**Proteome of untreated Bacillus subtilis PY79 with stop codons in rsbRA and rsbS and other stressosome genes deleted [1-327 of 1639]**

Whole-cell protein content of an unstressed Bacillus subtilis PY79 strain in which RsbRA and RsbS are blocked by early stop codons rather than deleted, while RsbRB, RsbRC, RsbRD, YtvA and RsbP are deleted. This design keeps the DNA of the rsbRA-rsbS region intact, so the downstream genes of the operon, including the kinase RsbT that activates sigma-B signalling, are expected to be expressed normally.

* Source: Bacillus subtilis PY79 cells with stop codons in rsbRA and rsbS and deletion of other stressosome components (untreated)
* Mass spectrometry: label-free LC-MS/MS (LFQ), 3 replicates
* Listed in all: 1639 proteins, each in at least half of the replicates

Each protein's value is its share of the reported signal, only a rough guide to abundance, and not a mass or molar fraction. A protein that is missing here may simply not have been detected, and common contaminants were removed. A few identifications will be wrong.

| rank | gene | accession | protein | share (%) |
| --- | --- | --- | --- | --- |
| 1 | tuf | P33166 | Elongation factor Tu | 4.3 |
| 2 | rplL | P02394 | Large ribosomal subunit protein bL12 | 3.4 |
| 3 | rpsE | P21467 | Small ribosomal subunit protein uS5 | 1.8 |
| 4 | rplE | P12877 | Large ribosomal subunit protein uL5 | 1.7 |
| 5 | rpsG | P21469 | Small ribosomal subunit protein uS7 | 1.6 |
| 6 | rplB | P42919 | Large ribosomal subunit protein uL2 | 1.5 |
| 7 | rpsC | P21465 | Small ribosomal subunit protein uS3 | 1.5 |
| 8 | rpsL | P21472 | Small ribosomal subunit protein uS12 | 1.4 |
| 9 | tsf | P80700 | Elongation factor Ts | 1.4 |
| 10 | rplU | P26908 | Large ribosomal subunit protein bL21 | 1.2 |
| 11 | rpmD | P19947 | Large ribosomal subunit protein uL30 | 1.2 |
| 12 | gapA | P09124 | Glyceraldehyde-3-phosphate dehydrogenase 1 | 1.1 |
| 13 | rpsH | P12879 | Small ribosomal subunit protein uS8 | 1.1 |
| 14 | rplX | P0CI78 | Large ribosomal subunit protein uL24 | 1.1 |
| 15 | rpsT | P21477 | Small ribosomal subunit protein bS20 | 1.1 |
| 16 | fusA | P80868 | Elongation factor G | 1.1 |
| 17 | hbs | P08821 | DNA-binding protein HU 1 | 1.1 |
| 18 | rplA | Q06797 | Large ribosomal subunit protein uL1 | 1.1 |
| 19 | rpsP | P21474 | Small ribosomal subunit protein bS16 | 1 |
| 20 | rpsI | P21470 | Small ribosomal subunit protein uS9 | 1 |
| 21 | rpsJ | P21471 | Small ribosomal subunit protein uS10 | 1 |
| 22 | rplF | P46898 | Large ribosomal subunit protein uL6 | 1 |
| 23 | rplQ | P20277 | Large ribosomal subunit protein bL17 | 0.97 |
| 24 | rplM | P70974 | Large ribosomal subunit protein uL13 | 0.97 |
| 25 | ahpC | P80239 | Alkyl hydroperoxide reductase C | 0.97 |
| 26 | rplN | P12875 | Large ribosomal subunit protein uL14 | 0.94 |
| 27 | rplD | P42921 | Large ribosomal subunit protein uL4 | 0.94 |
| 28 | rpsB | P21464 | Small ribosomal subunit protein uS2 | 0.92 |
| 29 | rpsD | P21466 | Small ribosomal subunit protein uS4 | 0.9 |
| 30 | fbaA | P13243 | Probable fructose-bisphosphate aldolase | 0.87 |
| 31 | rplV | P42060 | Large ribosomal subunit protein uL22 | 0.86 |
| 32 | rpmC | P12873 | Large ribosomal subunit protein uL29 | 0.85 |
| 33 | rpsS | P21476 | Small ribosomal subunit protein uS19 | 0.83 |
| 34 | rpsK | P04969 | Small ribosomal subunit protein uS11 | 0.8 |
| 35 | rplR | P46899 | Large ribosomal subunit protein uL18 | 0.8 |
| 36 | rpsF | P21468 | Small ribosomal subunit protein bS6 | 0.8 |
| 37 | rplO | P19946 | Large ribosomal subunit protein uL15 | 0.8 |
| 38 | tig | P80698 | Trigger factor | 0.79 |
| 39 | rplK | Q06796 | Large ribosomal subunit protein uL11 | 0.79 |
| 40 | rplJ | P42923 | Large ribosomal subunit protein uL10 | 0.74 |
| 41 | rplC | P42920 | Large ribosomal subunit protein uL3 | 0.73 |
| 42 | eno | P37869 | Enolase | 0.72 |
| 43 | rpmE | Q03223 | Large ribosomal subunit protein bL31 | 0.72 |
| 44 | rplT | P55873 | Large ribosomal subunit protein bL20 | 0.66 |
| 45 | groEL | P28598 | Chaperonin GroEL | 0.66 |
| 46 | pdhA | P21881 | Pyruvate dehydrogenase E1 component subunit alpha | 0.65 |
| 47 | acpA | P80643 | Acyl carrier protein | 0.65 |
| 48 | rpsO | P21473 | Small ribosomal subunit protein uS15 | 0.65 |
| 49 | rpmA | P05657 | Large ribosomal subunit protein bL27 | 0.64 |
| 50 | rpmI | P55874 | Large ribosomal subunit protein bL35 | 0.63 |
| 51 | pdhB | P21882 | Pyruvate dehydrogenase E1 component subunit beta | 0.61 |
| 52 | rplS | O31742 | Large ribosomal subunit protein bL19 | 0.61 |
| 53 | rplW | P42924 | Large ribosomal subunit protein uL23 | 0.59 |
| 54 | pdhC | P21883 | Dihydrolipoyllysine-residue acetyltransferase component of pyruvate dehydrogenase complex | 0.53 |
| 55 | yugI | P80870 | General stress protein 13 | 0.53 |
| 56 | rpsM | P20282 | Small ribosomal subunit protein uS13 | 0.52 |
| 57 | pdhD | P21880 | Dihydrolipoyl dehydrogenase | 0.48 |
| 58 | rpoA | P20429 | DNA-directed RNA polymerase subunit alpha | 0.36 |
| 59 | dnaK | P17820 | Chaperone protein DnaK | 0.34 |
| 60 | ptsH | P08877 | Phosphocarrier protein HPr | 0.33 |
| 61 | atpD | P37809 | ATP synthase subunit beta | 0.32 |
| 62 | rpsR | P21475 | Small ribosomal subunit protein bS18 | 0.32 |
| 63 | abrB | P08874 | Transition state regulatory protein AbrB | 0.32 |
| 64 | rpsU | P21478 | Small ribosomal subunit protein bS21 | 0.32 |
| 65 | yjlD | P80861 | NADH dehydrogenase-like protein YjlD | 0.3 |
| 66 | atpA | P37808 | ATP synthase subunit alpha | 0.3 |
| 67 | pgk | P40924 | Phosphoglycerate kinase | 0.28 |
| 68 | ppiB | P35137 | Peptidyl-prolyl cis-trans isomerase B | 0.27 |
| 69 | tpiA | P27876 | Triosephosphate isomerase | 0.27 |
| 70 | pyk | P80885 | Pyruvate kinase | 0.26 |
| 71 | groES | P28599 | Co-chaperonin GroES | 0.25 |
| 72 | rpmF | O34687 | Large ribosomal subunit protein bL32 | 0.25 |
| 73 | guaA | P29727 | GMP synthase [glutamine-hydrolyzing] | 0.25 |
| 74 | rplP | P14577 | Large ribosomal subunit protein uL16 | 0.23 |
| 75 | infC | P55872 | Translation initiation factor IF-3 | 0.23 |
| 76 | clpP | P80244 | ATP-dependent Clp protease proteolytic subunit | 0.22 |
| 77 | frr | P81101 | Ribosome-recycling factor | 0.22 |
| 78 | rpmB | P37807 | Large ribosomal subunit protein bL28 | 0.22 |
| 79 | ptsI | P08838 | Phosphoenolpyruvate-protein phosphotransferase | 0.22 |
| 80 | yumC | O05268 | Ferredoxin--NADP reductase 2 | 0.22 |
| 81 | hag | P02968 | Flagellin | 0.22 |
| 82 | cmk | P38493 | Cytidylate kinase | 0.21 |
| 83 | rpoC | P37871 | DNA-directed RNA polymerase subunit beta' | 0.21 |
| 84 | efp | P49778 | Elongation factor P | 0.21 |
| 85 | fabI | P54616 | Enoyl-[acyl-carrier-protein] reductase [NADH] FabI | 0.21 |
| 86 | glpD | P18158 | Aerobic glycerol-3-phosphate dehydrogenase | 0.2 |
| 87 | glnA | P12425 | Glutamine synthetase | 0.2 |
| 88 | ackA | P37877 | Acetate kinase | 0.2 |
| 89 | cshA | P96614 | DEAD-box ATP-dependent RNA helicase CshA | 0.2 |
| 90 | rpsQ | P12874 | Small ribosomal subunit protein uS17 | 0.2 |
| 91 | yukE | C0SP85 | Protein YukE | 0.2 |
| 92 | pta | P39646 | Phosphate acetyltransferase | 0.2 |
| 93 | sufC | P80866 | Vegetative protein 296 | 0.19 |
| 94 | tkt | P45694 | Transketolase | 0.19 |
| 95 | guaB | P21879 | Inosine-5'-monophosphate dehydrogenase | 0.19 |
| 96 | infA | P20458 | Translation initiation factor IF-1 | 0.19 |
| 97 | trxA | P14949 | Thioredoxin | 0.19 |
| 98 | lysS | P37477 | Lysine--tRNA ligase | 0.18 |
| 99 | qoxA | P34957 | Quinol oxidase subunit 2 | 0.17 |
| 100 | metK | P54419 | S-adenosylmethionine synthase | 0.17 |
| 101 | mtlF | C0H3V2 | Mannitol-specific phosphotransferase enzyme IIA component | 0.17 |
| 102 | rpmJ | P20278 | Large ribosomal subunit protein bL36 | 0.17 |
| 103 | ppaC | P37487 | Manganese-dependent inorganic pyrophosphatase | 0.16 |
| 104 | sufD | O32165 | Iron-sulfur cluster assembly protein SufD | 0.16 |
| 105 | fabF | O34340 | 3-oxoacyl-[acyl-carrier-protein] synthase 2 | 0.16 |
| 106 | prsA | P24327 | Foldase protein PrsA | 0.16 |
| 107 | manP | O31645 | PTS system mannose-specific EIIBCA component | 0.16 |
| 108 | rnc | P51833 | Ribonuclease 3 | 0.15 |
| 109 | tpx | P80864 | Thiol peroxidase | 0.15 |
| 110 | glpK | P18157 | Glycerol kinase | 0.15 |
| 111 | asnS | P39772 | Asparagine--tRNA ligase | 0.15 |
| 112 | codY | P39779 | Global transcriptional regulator CodY | 0.15 |
| 113 | sodA | P54375 | Superoxide dismutase [Mn] | 0.14 |
| 114 | ylmD | O31726 | Purine nucleoside phosphorylase YlmD | 0.14 |
| 115 | dapH | O34981 | 2,3,4,5-tetrahydropyridine-2,6-dicarboxylate N-acetyltransferase | 0.14 |
| 116 | bipA | O07631 | Large ribosomal subunit assembly factor BipA | 0.13 |
| 117 | greA | P80240 | Transcription elongation factor GreA | 0.13 |
| 118 | pfkA | O34529 | ATP-dependent 6-phosphofructokinase | 0.13 |
| 119 | pgi | P80860 | Glucose-6-phosphate isomerase | 0.13 |
| 120 | yjlC | O34633 | Uncharacterized protein YjlC | 0.13 |
| 121 | gltC | P20668 | Transcriptional dual regulator GltC | 0.13 |
| 122 | fabG | P51831 | 3-oxoacyl-[acyl-carrier-protein] reductase FabG | 0.13 |
| 123 | cspC | P39158 | Cold shock protein CspC | 0.13 |
| 124 | ftsA | P28264 | Cell division protein FtsA | 0.13 |
| 125 | metQ | O32167 | Methionine-binding lipoprotein MetQ | 0.13 |
| 126 | adk | P16304 | Adenylate kinase | 0.13 |
| 127 | yceD | P80875 | General stress protein 16U | 0.12 |
| 128 | ansB | P26899 | Aspartate ammonia-lyase | 0.12 |
| 129 | rpoB | P37870 | DNA-directed RNA polymerase subunit beta | 0.12 |
| 130 | sufB | O32162 | Iron-sulfur cluster assembly protein SufB | 0.12 |
| 131 | glmS | P0CI73 | Glutamine--fructose-6-phosphate aminotransferase [isomerizing] | 0.12 |
| 132 | odhB | P16263 | Dihydrolipoyllysine-residue succinyltransferase component of 2-oxoglutarate dehydrogenase complex | 0.12 |
| 133 | yqgA | P54484 | Cell wall-binding protein YqgA | 0.12 |
| 134 | topA | P39814 | DNA topoisomerase 1 | 0.12 |
| 135 | glyA | P39148 | Serine hydroxymethyltransferase | 0.12 |
| 136 | prs | P14193 | Ribose-phosphate pyrophosphokinase | 0.12 |
| 137 | gtaB | Q05852 | UTP--glucose-1-phosphate uridylyltransferase | 0.12 |
| 138 | atpH | P37811 | ATP synthase subunit delta | 0.12 |
| 139 | gpmI | P39773 | 2,3-bisphosphoglycerate-independent phosphoglycerate mutase | 0.12 |
| 140 | fumC | P07343 | Fumarate hydratase class II | 0.12 |
| 141 | pnp | P50849 | Polyribonucleotide nucleotidyltransferase | 0.12 |
| 142 | grpE | P15874 | Protein GrpE | 0.11 |
| 143 | infB | P17889 | Translation initiation factor IF-2 | 0.11 |
| 144 | gndA | P80859 | 6-phosphogluconate dehydrogenase, NADP(+)-dependent, decarboxylating | 0.11 |
| 145 | upp | P39149 | Uracil phosphoribosyltransferase | 0.11 |
| 146 | sufS | O32164 | Cysteine desulfurase SufS | 0.11 |
| 147 | accB | P49786 | Biotin carboxyl carrier protein of acetyl-CoA carboxylase | 0.11 |
| 148 | atpF | P37814 | ATP synthase subunit b | 0.11 |
| 149 | atpC | P37812 | ATP synthase epsilon chain | 0.1 |
| 150 | nadE | P08164 | NH(3)-dependent NAD(+) synthetase | 0.1 |
| 151 | fabHA | O34746 | Beta-ketoacyl-[acyl-carrier-protein] synthase III 1 | 0.1 |
| 152 | pdp | P39142 | Pyrimidine-nucleoside phosphorylase | 0.1 |
| 153 | mbl | P39751 | Cell shape-determining protein Mbl | 0.1 |
| 154 | ymfF | O31764 | Probable inactive metalloprotease YmfF | 0.1 |
| 155 | pyrG | P13242 | CTP synthase | 0.099 |
| 156 | murAA | P70965 | UDP-N-acetylglucosamine 1-carboxyvinyltransferase 1 | 0.099 |
| 157 | nusA | P32727 | Transcription termination/antitermination protein NusA | 0.098 |
| 158 | clpX | P50866 | ATP-dependent Clp protease ATP-binding subunit ClpX | 0.095 |
| 159 | abh | P39758 | Putative transition state regulator Abh | 0.095 |
| 160 | tal | P19669 | Transaldolase | 0.095 |
| 161 | rpoE | P12464 | DNA-directed RNA polymerase subunit delta | 0.093 |
| 162 | manA | O31646 | Mannose-6-phosphate isomerase ManA | 0.092 |
| 163 | fabD | P71019 | Malonyl CoA-acyl carrier protein transacylase | 0.092 |
| 164 | yqjE | P54542 | Uncharacterized protein YqjE | 0.092 |
| 165 | ytsJ | O34962 | Bifunctional malic/malolactic enzyme | 0.092 |
| 166 | accC1 | P49787 | Biotin carboxylase 1 | 0.091 |
| 167 | ykpA | O31716 | Uncharacterized ABC transporter ATP-binding protein YkpA | 0.091 |
| 168 | yaaK | P24281 | Nucleoid-associated protein YaaK | 0.09 |
| 169 | accD | C0SP93 | Acetyl-coenzyme A carboxylase carboxyl transferase subunit beta | 0.089 |
| 170 | gatA | O06491 | Glutamyl-tRNA(Gln) amidotransferase subunit A | 0.089 |
| 171 | gatB | O30509 | Aspartyl/glutamyl-tRNA(Asn/Gln) amidotransferase subunit B | 0.089 |
| 172 | odhA | P23129 | 2-oxoglutarate dehydrogenase E1 component | 0.088 |
| 173 | dltC | P39579 | D-alanyl carrier protein | 0.088 |
| 174 | aroB | P31102 | 3-dehydroquinate synthase | 0.087 |
| 175 | aspB | P53001 | Aspartate aminotransferase | 0.087 |
| 176 | ypfD | P38494 | Small ribosomal subunit protein bS1 homolog | 0.087 |
| 177 | ykuJ | O34588 | Uncharacterized protein YkuJ | 0.087 |
| 178 | asnB | P54420 | Asparagine synthetase [glutamine-hydrolyzing] 1 | 0.087 |
| 179 | mdh | P49814 | Malate dehydrogenase | 0.084 |
| 180 | gltX | P22250 | Glutamate--tRNA ligase | 0.082 |
| 181 | yheA | O07542 | UPF0342 protein YheA | 0.081 |
| 182 | ptsG | P20166 | PTS system glucose-specific EIICBA component | 0.081 |
| 183 | ftsZ | P17865 | Cell division protein FtsZ | 0.081 |
| 184 | pgcA | P18159 | Phosphoglucomutase | 0.081 |
| 185 | ahpF | P42974 | NADH dehydrogenase | 0.081 |
| 186 | aroA | P39912 | Protein AroA(G) | 0.08 |
| 187 | nusG | Q06795 | Transcription termination/antitermination protein NusG | 0.08 |
| 188 | mreB | Q01465 | Cell shape-determining protein MreB | 0.08 |
| 189 | deoC | P39121 | Deoxyribose-phosphate aldolase | 0.08 |
| 190 | punA | P46354 | Purine nucleoside phosphorylase 1 | 0.079 |
| 191 | qoxB | P34956 | Quinol oxidase subunit 1 | 0.079 |
| 192 | rbsD | P36946 | D-ribose pyranase | 0.079 |
| 193 | ileS | Q45477 | Isoleucine--tRNA ligase | 0.079 |
| 194 | tyrS1 | P22326 | Tyrosine--tRNA ligase 1 | 0.079 |
| 195 | hprT | P37472 | Hypoxanthine-guanine phosphoribosyltransferase | 0.078 |
| 196 | atpG | P37810 | ATP synthase gamma chain | 0.077 |
| 197 | lytE | P54421 | Probable peptidoglycan endopeptidase LytE | 0.077 |
| 198 | rbsB | P36949 | Ribose import binding protein RbsB | 0.076 |
| 199 | rplI | P37437 | Large ribosomal subunit protein bL9 | 0.076 |
| 200 | rpoZ | O35011 | DNA-directed RNA polymerase subunit omega | 0.075 |
| 201 | dltA | P39581 | D-alanine--D-alanyl carrier protein ligase | 0.075 |
| 202 | yutI | O32119 | Putative nitrogen fixation protein YutI | 0.074 |
| 203 | metG | P37465 | Methionine--tRNA ligase | 0.074 |
| 204 | treP | P39794 | PTS system trehalose-specific EIIBC component | 0.074 |
| 205 | treA | P39795 | Trehalose-6-phosphate hydrolase | 0.074 |
| 206 | ansA | P26900 | L-asparaginase 1 | 0.073 |
| 207 | rluB | P35159 | Ribosomal large subunit pseudouridine synthase B | 0.073 |
| 208 | pyrH | O31749 | Uridylate kinase | 0.073 |
| 209 | yoxD | P14802 | Uncharacterized oxidoreductase YoxD | 0.072 |
| 210 | cutI | P94431 | Copper-binding protein CutI | 0.072 |
| 211 | yrbF | O32052 | Sec translocon accessory complex subunit YrbF | 0.071 |
| 212 | apt | O34443 | Adenine phosphoribosyltransferase | 0.071 |
| 213 | speE | P70998 | Polyamine aminopropyltransferase | 0.07 |
| 214 | ychF | P37518 | Ribosome-binding ATPase YchF | 0.07 |
| 215 | ykaA | O34454 | UPF0111 protein YkaA | 0.07 |
| 216 | gatC | O06492 | Glutamyl-tRNA(Gln) amidotransferase subunit C | 0.07 |
| 217 | gpsB | P0CI74 | Cell cycle protein GpsB | 0.069 |
| 218 | valS | Q05873 | Valine--tRNA ligase | 0.069 |
| 219 | argS | P46906 | Arginine--tRNA ligase | 0.068 |
| 220 | gcvH | O32174 | Glycine cleavage system H protein | 0.068 |
| 221 | deoD | O34925 | Purine nucleoside phosphorylase DeoD-type | 0.067 |
| 222 | ytpR | O34943 | Putative tRNA-binding protein YtpR | 0.067 |
| 223 | ydbP | P96611 | Thioredoxin-like protein YdbP | 0.066 |
| 224 | folD | P54382 | Bifunctional protein FolD | 0.065 |
| 225 | recA | P16971 | Protein RecA | 0.065 |
| 226 | yvgN | O32210 | Glyoxal reductase | 0.065 |
| 227 | pdxS | P37527 | Pyridoxal 5'-phosphate synthase subunit PdxS | 0.064 |
| 228 | gltB | O34399 | Glutamate synthase [NADPH] small chain | 0.064 |
| 229 | rnjA | Q45493 | Ribonuclease J1 | 0.064 |
| 230 | gabT | P94427 | Probable 4-aminobutyrate aminotransferase | 0.064 |
| 231 | leuS | P36430 | Leucine--tRNA ligase | 0.063 |
| 232 | proS | O31755 | Proline--tRNA ligase | 0.063 |
| 233 | yceC | P81100 | Stress response protein SCP2 | 0.063 |
| 234 | yoeB | O34841 | Uncharacterized protein YoeB | 0.063 |
| 235 | nos | O34453 | Nitric oxide synthase oxygenase | 0.062 |
| 236 | menB | P23966 | 1,4-dihydroxy-2-naphthoyl-CoA synthase | 0.061 |
| 237 | serS | P37464 | Serine--tRNA ligase | 0.061 |
| 238 | ssbA | P37455 | Single-stranded DNA-binding protein A | 0.061 |
| 239 | sigA | P06224 | RNA polymerase sigma factor SigA | 0.061 |
| 240 | cysS | Q06752 | Cysteine--tRNA ligase | 0.061 |
| 241 | thrS | P18255 | Threonine--tRNA ligase 1 | 0.061 |
| 242 | asd | Q04797 | Aspartate-semialdehyde dehydrogenase | 0.06 |
| 243 | zwf | P54547 | Glucose-6-phosphate 1-dehydrogenase | 0.06 |
| 244 | murB | P18579 | UDP-N-acetylenolpyruvoylglucosamine reductase | 0.06 |
| 245 | yodC | P81102 | Putative NAD(P)H nitroreductase YodC | 0.06 |
| 246 | ytpP | O34357 | Thioredoxin-like protein YtpP | 0.06 |
| 247 | plsC | O07584 | 1-acyl-sn-glycerol-3-phosphate acyltransferase | 0.06 |
| 248 | drm | P46353 | Phosphopentomutase | 0.059 |
| 249 | yqeY | P54464 | Uncharacterized protein YqeY | 0.059 |
| 250 | speB | P70999 | Agmatinase | 0.059 |
| 251 | rimP | P32726 | Ribosome maturation factor RimP | 0.059 |
| 252 | icd | P39126 | Isocitrate dehydrogenase [NADP] | 0.058 |
| 253 | dapA | Q04796 | 4-hydroxy-tetrahydrodipicolinate synthase | 0.058 |
| 254 | yxkC | P94356 | Uncharacterized protein YxkC | 0.058 |
| 255 | rbsK | P36945 | Ribokinase | 0.057 |
| 256 | yqeI | P54454 | Probable RNA-binding protein YqeI | 0.056 |
| 257 | trmFO | P39815 | Methylenetetrahydrofolate--tRNA-(uracil-5-)-methyltransferase TrmFO | 0.056 |
| 258 | rsmB | P94464 | Probable ribosomal RNA small subunit methyltransferase B | 0.056 |
| 259 | yfiY | O31567 | Probable siderophore-binding lipoprotein YfiY | 0.055 |
| 260 | alaS | O34526 | Alanine--tRNA ligase | 0.055 |
| 261 | srfAA | P27206 | Surfactin synthase subunit 1 | 0.055 |
| 262 | yneF | P45708 | UPF0154 protein YneF | 0.055 |
| 263 | dnaC | P37469 | Replicative DNA helicase DnaC | 0.055 |
| 264 | degU | P13800 | Transcriptional regulatory protein DegU | 0.055 |
| 265 | fer | P50727 | Ferredoxin | 0.055 |
| 266 | fabL | P71079 | Enoyl-[acyl-carrier-protein] reductase [NADPH] FabL | 0.055 |
| 267 | glmM | O34824 | Phosphoglucosamine mutase | 0.054 |
| 268 | yeeI | O31509 | Probable transcriptional regulatory protein YeeI | 0.054 |
| 269 | miaB | O31778 | tRNA-2-methylthio-N(6)-dimethylallyladenosine synthase | 0.054 |
| 270 | fabHB | O07600 | Beta-ketoacyl-[acyl-carrier-protein] synthase III 2 | 0.054 |
| 271 | dacA | P08750 | D-alanyl-D-alanine carboxypeptidase DacA | 0.054 |
| 272 | spo0M | P71088 | Sporulation-control protein spo0M | 0.053 |
| 273 | yurK | O32152 | Uncharacterized HTH-type transcriptional regulator YurK | 0.053 |
| 274 | ftsH | P37476 | ATP-dependent zinc metalloprotease FtsH | 0.053 |
| 275 | pgl | O34499 | 6-phosphogluconolactonase | 0.053 |
| 276 | yobI | O34784 | Uncharacterized membrane protein YobI | 0.053 |
| 277 | nrdE | P50620 | Ribonucleoside-diphosphate reductase subunit alpha | 0.052 |
| 278 | cspB | P32081 | Cold shock protein CspB | 0.052 |
| 279 | salA | P50863 | Iron-sulfur cluster carrier protein | 0.052 |
| 280 | lipA | O32129 | Lipoyl synthase | 0.051 |
| 281 | folE | P19465 | GTP cyclohydrolase 1 | 0.051 |
| 282 | walR | P37478 | Transcriptional regulatory protein WalR | 0.051 |
| 283 | murC | P40778 | UDP-N-acetylmuramate--L-alanine ligase | 0.051 |
| 284 | yqhY | P54519 | Uncharacterized protein YqhY | 0.051 |
| 285 | wapA | Q07833 | tRNA nuclease WapA | 0.051 |
| 286 | rbfA | P32731 | Ribosome-binding factor A | 0.051 |
| 287 | mleA | P54572 | NAD-dependent malic enzyme 1 | 0.051 |
| 288 | dnaN | P05649 | Beta sliding clamp | 0.05 |
| 289 | tagD | P27623 | Glycerol-3-phosphate cytidylyltransferase | 0.05 |
| 290 | ddl | P96612 | D-alanine--D-alanine ligase | 0.05 |
| 291 | rho | Q03222 | Transcription termination factor Rho | 0.05 |
| 292 | rbsA | P36947 | Ribose import ATP-binding protein RbsA | 0.05 |
| 293 | yjoA | O34334 | Uncharacterized protein YjoA | 0.05 |
| 294 | hmoA | O31534 | Heme-degrading monooxygenase HmoA | 0.049 |
| 295 | aspS | O32038 | Aspartate--tRNA(Asp/Asn) ligase | 0.049 |
| 296 | prfA | P45872 | Peptide chain release factor 1 | 0.049 |
| 297 | ccpN | O34994 | Transcriptional repressor CcpN | 0.049 |
| 298 | pheT | P17922 | Phenylalanine--tRNA ligase beta subunit | 0.048 |
| 299 | der | P50743 | GTPase Der | 0.048 |
| 300 | srfAB | Q04747 | Surfactin synthase subunit 2 | 0.048 |
| 301 | pdxK | P39610 | Pyridoxine kinase | 0.048 |
| 302 | plsX | P71018 | Phosphate acyltransferase | 0.047 |
| 303 | murE | Q03523 | UDP-N-acetylmuramoyl-L-alanyl-D-glutamate--2,6-diaminopimelate ligase | 0.047 |
| 304 | glmU | P14192 | Bifunctional protein GlmU | 0.047 |
| 305 | yclQ | P94421 | Petrobactin-binding protein YclQ | 0.047 |
| 306 | mtlD | P42957 | Mannitol-1-phosphate 5-dehydrogenase | 0.046 |
| 307 | secA | P28366 | Protein translocase subunit SecA | 0.046 |
| 308 | yerC | Q7BVT7 | Uncharacterized protein YerC | 0.046 |
| 309 | yfhC | O31571 | Putative NAD(P)H nitroreductase YfhC | 0.046 |
| 310 | prfB | P28367 | Peptide chain release factor 2 | 0.046 |
| 311 | divIVA | P71021 | Septum site-determining protein DivIVA | 0.045 |
| 312 | clpE | O31673 | ATP-dependent Clp protease ATP-binding subunit ClpE | 0.045 |
| 313 | clpC | P37571 | Negative regulator of genetic competence ClpC/MecB | 0.045 |
| 314 | dnaJ | P17631 | Chaperone protein DnaJ | 0.044 |
| 315 | mtnN | O32028 | 5'-methylthioadenosine/S-adenosylhomocysteine nucleosidase | 0.044 |
| 316 | fabZ | P94584 | 3-hydroxyacyl-[acyl-carrier-protein] dehydratase FabZ | 0.044 |
| 317 | yacO | Q06753 | Putative TrmH family tRNA/rRNA methyltransferase YacO | 0.044 |
| 318 | sftA | C0SP86 | DNA translocase SftA | 0.043 |
| 319 | iscS2 | O34874 | Putative cysteine desulfurase IscS 2 | 0.043 |
| 320 | rsfS | P54457 | Ribosomal silencing factor RsfS | 0.043 |
| 321 | pheS | P17921 | Phenylalanine--tRNA ligase alpha subunit | 0.043 |
| 322 | gntZ | P12013 | 6-phosphogluconate dehydrogenase, NAD(+)-dependent, decarboxylating | 0.043 |
| 323 | hemB | P30950 | Delta-aminolevulinic acid dehydratase | 0.043 |
| 324 | ytsP | O34553 | Protein YtsP | 0.042 |
| 325 | yfmC | O34348 | Fe(3+)-citrate-binding protein YfmC | 0.042 |
| 326 | panB | P52996 | 3-methyl-2-oxobutanoate hydroxymethyltransferase | 0.042 |
| 327 | murD | Q03522 | UDP-N-acetylmuramoylalanine--D-glutamate ligase | 0.042 |

The most abundant proteins are elongation factors, ribosomal proteins and central metabolic enzymes, typical of growing Bacillus cells.